Orc4, Origin recognition complex subunit 4, Rattus norvegicus [A0A8I5Y5K9]

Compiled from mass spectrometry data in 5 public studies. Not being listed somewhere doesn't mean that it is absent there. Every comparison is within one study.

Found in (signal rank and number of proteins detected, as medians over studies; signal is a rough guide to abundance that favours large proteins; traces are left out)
INS-1E cells: no. 2100 of 10000 (1 study)
R28 cells: no. 1900 of 4200 (1 study)
kidney: no. 1900 of 2900 (1 study)
heart primordium: no. 3200 of 7200 (1 study)
primitive heart tube: no. 3800 of 7100 (1 study)
neurointermediate lobe of pituitary: no. 4200 of 7000 (1 study)

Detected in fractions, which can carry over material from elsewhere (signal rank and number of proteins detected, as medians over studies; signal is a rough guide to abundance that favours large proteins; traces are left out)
INS-1E cells, nucleus: no. 760 of 9300 (1 study)
INS-1E cells, membranes: no. 1100 of 9300 (1 study)

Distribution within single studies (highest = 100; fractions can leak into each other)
brain 100, kidney 26, testis 16, liver 13, down to spleen 8
fractions of INS-1E cells: nucleus 100, membranes 39, whole 18, cytoplasm 4

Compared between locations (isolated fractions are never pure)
Rattus norvegicus INS-1E cells | cytoplasm vs total lysate | 4.8× lower (n=3)
Rattus norvegicus INS-1E cells | membrane fraction vs total lysate | 1.7× higher (n=3)
Rattus norvegicus INS-1E cells | nucleus vs total lysate | 5× higher (n=3)
Rattus norvegicus | liver vs brain | 7.4× lower (n=8, technical repeats)